## Proliferating cell nuclear antigen (PCNA) in Canis lupus [A0A5F4DI51]

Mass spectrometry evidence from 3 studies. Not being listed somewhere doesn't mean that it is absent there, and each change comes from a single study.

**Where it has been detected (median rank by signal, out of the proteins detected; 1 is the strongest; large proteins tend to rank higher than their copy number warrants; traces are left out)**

  endothelial colony-forming cells: no. 980 of 7200 (1 study)

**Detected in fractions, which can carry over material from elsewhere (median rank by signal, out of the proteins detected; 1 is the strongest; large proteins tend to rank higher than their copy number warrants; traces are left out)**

  dog uterine stromal cells, extracellular vesicles: no. 290 of 2200 (1 study)
  jejunum, mucus: no. 910 of 3500 (1 study)
  duodenum, mucus: no. 900 of 3300 (1 study)
  ileum, mucus: no. 910 of 3100 (1 study)